**Protein content of fermented cabbage (1 to 261 of 1045)**

Fermented cabbage, as in sauerkraut, is shredded cabbage left in brine so that lactic acid bacteria such as Leuconostoc mesenteroides, Lactiplantibacillus plantarum and Levilactobacillus brevis acidify it. Yeasts such as Candida tropicalis can also grow. The product was lysed whole and searched against the Brassica oleracea proteome and those of the expected microbes.

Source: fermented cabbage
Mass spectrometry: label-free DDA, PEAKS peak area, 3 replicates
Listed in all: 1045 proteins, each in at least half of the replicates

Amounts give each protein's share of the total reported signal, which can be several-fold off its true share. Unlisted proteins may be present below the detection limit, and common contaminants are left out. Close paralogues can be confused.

A0A0D3DSU9, Histone H4 — 7.9%
A0A0D3C8E5, Elongation factor 1-alpha — 4.2%
A0A0D3B0C4, ATP synthase subunit beta — 2.2%
A0A0D3AXH2, Tr-type G domain-containing protein — 1.8%
A0A0D3DSN0, phosphopyruvate hydratase — 1.5%
A0A0D3EAE6, Histidine kinase/HSP90-like ATPase domain-containing protein — 1.5%
A0A0D3DNK7, Histone H2A/H2B/H3 domain-containing protein — 1.5%
A0A0D3D5B9, Adenosylhomocysteinase — 1.5%
A0A0D3AHH6, Histone H2A — 1.5%
A0A0D3BXR0, Triosephosphate isomerase cytosolic — 1.3%
A0A0D3B0Q9, SHSP domain-containing protein — 1.2%
A0A0D3AK24, AAA+ ATPase domain-containing protein — 1.2%
A0A0D3CTI0, Fructose-bisphosphate aldolase — 1%
A0A0D3D9C4, Ribonucleoside-diphosphate reductase — 0.98%
A0A0D3CCM8, phosphoglucomutase (alpha-D-glucose-1 6-bisphosphate-dependent) — 0.95%
A0A0D3CWP6, Clp R domain-containing protein — 0.94%
A0A0D3D108, Vacuolar proton pump subunit B — 0.93%
A0A0D3AJM6, 5-methyltetrahydropteroyltriglutamate--homocysteine S-methyltransferase — 0.88%
A0A0D3AIV0, ADP/ATP translocase — 0.86%
11271709, ATP synthase subunit alpha mitochondrial — 0.83%
A0A0D3B589, phosphopyruvate hydratase — 0.77%
A0A0D3D1B4, Alcohol dehydrogenase — 0.72%
A0A0D3A728, SHSP domain-containing protein — 0.72%
A0A0D3E3J3, Profilin — 0.71%
A0A0D3E232, Pyruvate kinase — 0.69%
A0A0D3CPM5, Tubulin alpha chain — 0.66%
A0A0D3D1P5, V-type proton ATPase catalytic subunit A — 0.66%
A0A0D3DCA0, NAD-dependent epimerase/dehydratase domain-containing protein — 0.6%
A0A0D3DK24, Proteasome alpha-type subunits domain-containing protein — 0.59%
A0A0D3E3J2, Profilin — 0.58%
A0A0D3BYV0, Serine hydroxymethyltransferase — 0.56%
A0A0D3BAN9, Clathrin heavy chain — 0.56%
A0A0D3C143, PLAT domain-containing protein — 0.55%
A0A0D3ABN4, Bifunctional inhibitor/plant lipid transfer protein/seed storage helical domain-containing protein — 0.55%
A0A0D3C7I8, Malate dehydrogenase — 0.54%
A0A0D3EI39, fructose-bisphosphate aldolase — 0.53%
A0A0D3CMJ2, Large ribosomal subunit protein uL15/eL18 domain-containing protein — 0.52%
A0A0D3DXJ2, Glyceraldehyde-3-phosphate dehydrogenase — 0.52%
A0A0D3AFP0, Glyceraldehyde-3-phosphate dehydrogenase — 0.5%
A0A0D3B5D7, Uncharacterized protein — 0.49%
A0A0D3A6M9, Fructose-bisphosphate aldolase — 0.49%
A0A0D3BT17, KH type-2 domain-containing protein — 0.48%
A0A0D3EGN0, Actin 7 — 0.48%
A0A0D3ALE9, adenosylhomocysteinase — 0.46%
A0A0D3BNB0, Nucleoside diphosphate kinase — 0.46%
A0A0D3E0R6, 40S ribosomal protein S27 — 0.46%
A0A0D3DFM5, Aquaporin — 0.45%
A0A0D3AI17, 40S ribosomal protein S4 — 0.45%
A0A0D3EDU6, 40S ribosomal protein S8 — 0.44%
A0A0D3EFG5, Formate dehydrogenase mitochondrial — 0.44%
A0A0D3BAZ0, Uncharacterized protein — 0.43%
A0A0D3BQK7, Large ribosomal subunit protein uL23 N-terminal domain-containing protein — 0.43%
A0A0D3CTY4, Large ribosomal subunit protein uL23 N-terminal domain-containing protein — 0.43%
A0A0D3DCR5, Malic enzyme — 0.42%
A0A0D3BH81, EF-hand domain-containing protein — 0.42%
CTRG_05666, Glyceraldehyde-3-phosphate dehydrogenase from Candida tropicalis — 0.41%
A0A0D3DKF2, Uncharacterized protein — 0.36%
A0A0D2ZSK2, ADP-ribosylation factor — 0.35%
CTRG_01299, Endoplasmic reticulum chaperone BiP from Candida tropicalis — 0.35%
A0A0D3DU80, Ribosomal protein L5 C-terminal domain-containing protein — 0.35%
A0A0D3E317, Peptidyl-prolyl cis-trans isomerase — 0.34%
A0A0D3AFV4, UTP--glucose-1-phosphate uridylyltransferase — 0.33%
A0A0D3A2T1, 40S ribosomal protein S6 — 0.33%
A0A0D3AA47, S5 DRBM domain-containing protein — 0.31%
A0A0D3BAM0, non-reducing end alpha-L-arabinofuranosidase — 0.31%
CTRG_01460, Pyruvate kinase from Candida tropicalis — 0.29%
A0A0D3B4P2, Uncharacterized protein — 0.29%
A0A0D3DYD4, Superoxide dismutase — 0.29%
A0A0D3CN92, 6-phosphogluconate dehydrogenase decarboxylating — 0.27%
A0A0D3BQ24, Small ribosomal subunit protein uS15 N-terminal domain-containing protein — 0.27%
A0A0D3C670, Ribosomal protein L30 ferredoxin-like fold domain-containing protein — 0.27%
A0A0D3CWE6, Malic enzyme — 0.27%
A0A0D3A7C4, Tonoplast intrinsic protein — 0.27%
A0A0D3B9K2, 5-methyltetrahydropteroyltriglutamate--homocysteine S-methyltransferase — 0.26%
A0A0D3AZJ2, Adenosine kinase — 0.26%
A0A0D3CN30, UspA domain-containing protein — 0.26%
A0A0D3BC17, Actin — 0.26%
A0A0D3AYU8, Succinate dehydrogenase [ubiquinone] flavoprotein subunit mitochondrial — 0.26%
A0A0D3A1X3, amidophosphoribosyltransferase — 0.26%
A0A0D3AX62, 40S ribosomal protein S24 — 0.26%
A0A0D3DYC0, Uncharacterized protein — 0.26%
A0A0D3CL16, Small ribosomal subunit protein uS7 domain-containing protein — 0.25%
A0A0D3A7D3, L-lactate dehydrogenase — 0.25%
A0A0D3AEW4, Uncharacterized protein — 0.25%
A0A0D3DSM2, monodehydroascorbate reductase (NADH) — 0.24%
A0A0D3CI19, RING-type domain-containing protein — 0.24%
CTRG_02937, Phosphoglycerate kinase from Candida tropicalis — 0.23%
A0A0D2ZRH4, Glyoxalase/fosfomycin resistance/dioxygenase domain-containing protein — 0.23%
CTRG_03109, non-chaperonin molecular chaperone ATPase from Candida tropicalis — 0.23%
A0A0D3E0S7, acetyl-CoA C-acetyltransferase — 0.23%
A0A0D3E0L4, 60S ribosomal protein L34 — 0.23%
A0A0D3DLV7, Cysteine synthase — 0.23%
A0A0D3BIZ3, 60S ribosomal protein L18a — 0.22%
A0A0D3C666, Water stress and hypersensitive response domain-containing protein — 0.22%
A0A0D3E0X8, ATP citrate synthase — 0.22%
A0A0D3C8C6, 40S ribosomal protein S15a — 0.21%
A0A0D3AV28, Fructose-bisphosphate aldolase — 0.21%
A0A0D3B8E0, Arginase — 0.21%
A0A0D3AEV6, L-ascorbate peroxidase — 0.21%
A0A0D3BDN8, SCP domain-containing protein — 0.2%
A0A0D2ZQ06, Lipoxygenase — 0.2%
A0A0D3AKX5, SHSP domain-containing protein — 0.2%
CTRG_03163, phosphopyruvate hydratase from Candida tropicalis — 0.19%
A0A0D3DSN4, Pyruvate kinase — 0.19%
A0A0D3ABK5, Lipoxygenase — 0.19%
A0A0D3B5G1, Actin — 0.19%
A0A0D2ZSM3, Uncharacterized protein — 0.18%
A0A0D3A1P0, Aconitate hydratase — 0.18%
A0A0D3DP74, Lactoylglutathione lyase — 0.18%
A0A0D3DSS5, 60S ribosomal protein L12 — 0.18%
A0A0D3CZD5, Uncharacterized protein — 0.18%
A0A0D3EAM2, UBC core domain-containing protein — 0.17%
A0A0D3C2P1, Histone H2B — 0.17%
A0A0D3B0N4, Malic enzyme — 0.17%
A0A0D3DGC8, SUI1 domain-containing protein — 0.17%
A0A0D3DQ37, Nascent polypeptide-associated complex subunit beta — 0.17%
A0A0D3BFH1, Nucleoside diphosphate kinase — 0.17%
gpmA2, 2,3-bisphosphoglycerate-dependent phosphoglycerate mutase 2 from Lactiplantibacillus plantarum — 0.17%
A0A0D3CAQ3, Glyceraldehyde-3-phosphate dehydrogenase — 0.17%
A0A0D3CLV0, Clathrin heavy chain — 0.17%
A0A0D3BL76, Catalase — 0.17%
A0A0D3AFD9, T-complex protein 1 subunit gamma — 0.16%
A0A0D3CB45, Uncharacterized protein — 0.16%
A0A0D3CLA5, Ferritin — 0.16%
A0A0D3DYA3, Uncharacterized protein — 0.16%
A0A0D3C0G9, Plectin/eS10 N-terminal domain-containing protein — 0.15%
A0A0D3BD95, peptidylprolyl isomerase — 0.15%
CTRG_05291, Myosin IH heavy chain from Candida tropicalis — 0.15%
A0A0D3D2M9, Nucleosome assembly protein — 0.15%
A0A0D3CFN0, Uncharacterized protein — 0.15%
A0A0D3DYI3, L-ascorbate peroxidase — 0.15%
A0A0D3CFY1, Tubulin/FtsZ 2-layer sandwich domain-containing protein — 0.15%
CTRG_00601, Glucose-6-phosphate isomerase from Candida tropicalis — 0.15%
A0A0D3BMU9, Malate dehydrogenase — 0.14%
A0A0D3D1K2, Glutathione S-transferase — 0.14%
A0A0D3A520, L-ascorbate oxidase — 0.14%
A0A0D3B2K0, SHSP domain-containing protein — 0.14%, found in 2 of 3
A0A0D3BSU9, Heat shock 70 kDa protein 8 — 0.14%
A0A0D3B747, 60S ribosomal protein L7a — 0.14%
A0A0D3B394, Histidine kinase/HSP90-like ATPase domain-containing protein — 0.14%
A0A0D2ZTX3, 14-3-3 domain-containing protein — 0.14%
A0A0D3BXZ7, NADH-ubiquinone oxidoreductase chain 1 — 0.14%
CTRG_05008, ATP-dependent molecular chaperone HSC82 from Candida tropicalis — 0.14%
A0A0D2ZQQ0, Isocitrate dehydrogenase — 0.14%
A0A0D3E624, Glucose-6-phosphate isomerase — 0.14%
A0A0D3BB01, Phosphoglycerate kinase — 0.13%
A0A0D3CL23, T-complex protein 1 subunit eta — 0.13%
A0A0D3BBQ0, UspA domain-containing protein — 0.13%
A0A0D3CEY3, Obg-like ATPase 1 — 0.13%
pgk, Phosphoglycerate kinase from Lactiplantibacillus plantarum — 0.13%
A0A0D3E4B7, V-type proton ATPase subunit E — 0.13%
A0A0D3CRX6, 40S ribosomal protein S18 — 0.13%
A0A0D3AQ59, RNA helicase — 0.13%
A0A0D3D811, Ketol-acid reductoisomerase — 0.13%
A0A0D3BAR1, 40S ribosomal protein S14 — 0.13%
A0A0D3ASS9, STI1 domain-containing protein — 0.13%
A0A0D3B2A9, Ribosomal protein — 0.13%
A0A0D3AWY9, acetyl-CoA C-acyltransferase — 0.13%
A0A0D3DXV6, Aspartic proteinase — 0.12%
A0A0D3EFN8, NAC-A/B domain-containing protein — 0.12%
A0A0D3D1S2, Proteasome subunit alpha type — 0.12%
A0A0D3DR99, Aldehyde dehydrogenase domain-containing protein — 0.12%
A0A0D3D7T0, Catalase — 0.12%
A0A0D3ACM3, T-complex protein 1 subunit delta — 0.12%
A0A0D3C4Y0, PdxS/SNZ N-terminal domain-containing protein — 0.12%
A0A0D3CZ83, Eukaryotic translation initiation factor 5A — 0.12%
A0A0D3BEN2, oxoglutarate dehydrogenase (succinyl-transferring) — 0.12%
A0A0D3BJ97, Peptidyl-prolyl cis-trans isomerase — 0.12%
A0A0D3EDN2, CCT-beta — 0.12%
A0A0D3BJ21, Translation elongation factor EF1B beta/delta subunit guanine nucleotide exchange domain-containing protein — 0.12%
A0A0D3BVE6, 60S ribosomal protein L3 — 0.12%
A0A0D3DD94, 40S ribosomal protein S11 N-terminal domain-containing protein — 0.12%
A0A0D3ECR7, MBD domain-containing protein — 0.12%
A0A0D3AFK9, Small ribosomal subunit protein eS1 — 0.12%
A0A0D3AQT1, Histone H3.3 — 0.11%
A0A0D3BAC7, 40S ribosomal protein S23 — 0.11%
A0A0D3C7P2, Thioredoxin domain-containing protein — 0.11%
A0A0D3BTU1, Uncharacterized protein — 0.11%
A0A0D3DWN4, Large ribosomal subunit protein uL6 N-terminal domain-containing protein — 0.11%
A0A0D3A1N0, L-ascorbate peroxidase — 0.11%
A0A0D3EAP0, Importin N-terminal domain-containing protein — 0.11%
A0A0D3DY78, Calcium-transporting ATPase — 0.11%
A0A0D3B255, Sucrose synthase — 0.11%
A0A0D3AYS3, Annexin — 0.11%
A0A0D3CMU0, SET domain-containing protein — 0.11%
A0A0D3CH95, Lipoxygenase — 0.11%
A0A0D3AZ97, Macrophage migration inhibitory factor family protein — 0.11%
A0A0D3DFT9, Histidine kinase/HSP90-like ATPase domain-containing protein — 0.11%
A0A0D3BZM6, 14-3-3 domain-containing protein — 0.1%
A0A0D3CS69, Actin — 0.1%
A0A0D3AHD8, pyridoxal 5'-phosphate synthase (glutamine hydrolyzing) — 0.1%
A0A0D3BPP7, Guanosine nucleotide diphosphate dissociation inhibitor — 0.1%
A0A0D3DIW4, acetyl-CoA C-acyltransferase — 0.1%
A0A0D3CN39, glutathione transferase — 0.1%
A0A0D3AQ01, CRAL-TRIO domain-containing protein — 0.1%
A0A0D3A7I4, Ribosomal protein L15 — 0.1%
A0A0D3C2E3, Ribosomal protein — 0.1%
A0A0D3CDD4, T-complex protein 1 subunit epsilon — 0.1%
A0A0D3BCQ2, 60S ribosomal protein L27 — 0.098%
A0A0D3BDA6, Large ribosomal subunit protein uL18 C-terminal eukaryotes domain-containing protein — 0.097%
A0A0D3D123, Uncharacterized protein — 0.096%
A0A0D3BM11, Proteasome endopeptidase complex — 0.096%
A0A0D3EHD9, thioredoxin-dependent peroxiredoxin — 0.096%
A0A0D3CN76, DJ-1/PfpI domain-containing protein — 0.094%
A0A0D3BN13, aldehyde dehydrogenase (NAD(+)) — 0.094%
A0A0D3B0P8, Diaminopimelate decarboxylase — 0.093%
A0A0D3DPZ0, Plasma membrane ATPase — 0.092%
A0A0D3CQQ6, Ig-like domain-containing protein — 0.092%
A0A0D3E0G3, Cytochrome c domain-containing protein — 0.092%
A0A0D3CLN1, Large ribosomal subunit protein uL4 C-terminal domain-containing protein — 0.09%
A0A0D3DTM5, Superoxide dismutase — 0.09%
A0A0D3EG34, Diaminopimelate decarboxylase — 0.089%
A0A0D3E413, monodehydroascorbate reductase (NADH) — 0.088%
A0A0D3BWT8, Cysteine synthase — 0.088%
A0A0D3C445, CobW/HypB/UreG nucleotide-binding domain-containing protein — 0.088%
A0A0D3B5F9, 60S ribosomal protein L36 — 0.087%
A0A0D3B198, UDP-glucose 6-dehydrogenase — 0.087%
A0A0D3EF56, T-complex protein 1 subunit zeta — 0.087%
A0A0D3EBX2, Nucleosome assembly protein — 0.086%
A0A0D3B428, Pyruvate dehydrogenase E1 component subunit beta — 0.086%
A0A0D3DRI8, 60S ribosomal protein L13 — 0.085%
A0A0D3AXA2, Histone H2A — 0.085%
A0A0D3BRU3, Amidohydrolase-related domain-containing protein — 0.084%
A0A0D3DTC3, Triosephosphate isomerase cytosolic — 0.084%
A0A0D3DB84, Glucose-6-phosphate 1-dehydrogenase — 0.083%
A0A0D3E2C2, 14-3-3 domain-containing protein — 0.083%
A0A0D3AZZ6, 40S ribosomal protein S17 — 0.082%
A0A0D3DNF0, AAA+ ATPase domain-containing protein — 0.082%
A0A0D3DBR5, Ribosomal protein L5 eukaryotic C-terminal domain-containing protein — 0.082%
PFP-BETA, Pyrophosphate--fructose 6-phosphate 1-phosphotransferase subunit beta — 0.082%
A0A0D3BMZ2, AAA+ ATPase domain-containing protein — 0.081%
A0A0D3AJ86, UDP-arabinopyranose mutase — 0.081%
A0A0D3CWL2, aminobutyraldehyde dehydrogenase — 0.08%
PFP-ALPHA, Pyrophosphate--fructose 6-phosphate 1-phosphotransferase subunit alpha — 0.08%
A0A0D3D0Z2, Tubulin beta chain — 0.078%
A0A0D2ZSX4, ACB domain-containing protein — 0.078%
A0A0D3DNM0, NADH:flavin oxidoreductase/NADH oxidase N-terminal domain-containing protein — 0.078%
A0A0D3B1L8, UTP--glucose-1-phosphate uridylyltransferase — 0.077%
A0A0D3BJH5, Uncharacterized protein — 0.077%
A0A0D3EG04, Tubulin beta chain — 0.076%
A0A0D3DB29, Alpha-mannosidase — 0.076%
A0A0D3EDY8, Tubulin alpha chain — 0.076%
A0A0D3B032, Peptidase A1 domain-containing protein — 0.074%, found in 2 of 3
A0A0D3AT44, Nucleoside diphosphate kinase — 0.074%
A0A0D3B0G5, Uncharacterized protein — 0.074%
A0A0D3DU49, V-type proton ATPase subunit C — 0.074%
A0A0D3CTJ9, Cell division cycle protein 48 homolog — 0.073%, found in 2 of 3
A0A0D3CT50, Glucose-6-phosphate 1-dehydrogenase — 0.073%
A0A0D3CP62, Uncharacterized protein — 0.073%
A0A0D3DIE9, Fructose-bisphosphate aldolase — 0.072%
A0A0D3DS71, ATP synthase subunit d mitochondrial — 0.072%
A0A0D3C289, Proteasome subunit alpha type — 0.072%
A0A0D3B106, Xyloglucan endotransglucosylase/hydrolase — 0.072%
A0A0D3ATL3, 60S ribosomal protein L3 — 0.072%
A0A0D3DTJ5, Peptidyl-prolyl cis-trans isomerase — 0.071%
A0A0D3B9K7, CCT-theta — 0.07%
A0A0D3AC82, RNA helicase — 0.07%
A0A0D3BHF8, ADF-H domain-containing protein — 0.07%, found in 2 of 3
A0A0D3A400, 60S ribosomal protein L32 — 0.07%
A0A0D3CXU7, Galactose mutarotase N-terminal barrel domain-containing protein — 0.07%
A0A0D3EA69, phosphoglucomutase (alpha-D-glucose-1 6-bisphosphate-dependent) — 0.069%

Cabbage housekeeping proteins lead: histones, elongation factor 1-alpha, ATP synthase, glycolytic enzymes, heat shock proteins and ribosomal proteins. Lactic acid bacteria contribute very few identifications. The RuBisCO large chain ranks low, which fits the pale, little-photosynthetic inner leaves of a cabbage head.